Asna1 – Asna1 protein in Rattus norvegicus

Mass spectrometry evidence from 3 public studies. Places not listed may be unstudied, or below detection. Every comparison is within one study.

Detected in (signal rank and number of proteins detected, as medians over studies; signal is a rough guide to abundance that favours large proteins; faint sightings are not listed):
- cerebrospinal fluid — no. 660 of 990 (1 study)
- neurointermediate lobe of pituitary — no. 2000 of 7800 (1 study)
- R28 cells — no. 1600 of 4200 (1 study)